Integral membrane protein SCJ12.13c (SCO0201), Streptomyces coelicolor

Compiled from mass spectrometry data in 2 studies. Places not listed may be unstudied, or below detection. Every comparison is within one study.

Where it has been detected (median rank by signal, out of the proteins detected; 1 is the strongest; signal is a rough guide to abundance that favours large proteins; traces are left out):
* cultured cells — rank 870 of 1700 (1 study)

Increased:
* Streptomyces coelicolor colonies grown on SFM agar | strain 2H1I vs wild type | 2.1x (n=3)
* Streptomyces coelicolor colonies grown on SFM agar | strain 9H1A vs wild type | 2x (n=3)

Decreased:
* mycelium of Streptomyces coelicolor M1152 from batch fermentations vs mycelium of Streptomyces coelicolor M145 from batch fermentations | M1152 vs M145 at 33 h after inoculation | 2.7x (n=3)
* Streptomyces coelicolor colonies grown on SFM agar | strain 2H1A vs wild type | 2.6x (n=3)
* Streptomyces coelicolor colonies grown on SFM agar | strain 8H1B vs wild type | 1.7x (n=3)